A0A5C2H0S8 (IG c1548_light_IGKV1-9_IGKJ4) in Homo sapiens

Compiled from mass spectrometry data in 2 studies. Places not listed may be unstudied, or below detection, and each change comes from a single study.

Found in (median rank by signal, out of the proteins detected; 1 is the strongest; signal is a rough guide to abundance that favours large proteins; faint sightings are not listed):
breast [rank 3000 of 7300 (1 study)]
interventricular septum [rank 3800 of 5400 (1 study)]

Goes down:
triple-negative breast tumor vs matched adjacent non-tumor tissue — surgically resected breast tissue from patients with triple-negative breast cancer — 5.3× (n=9)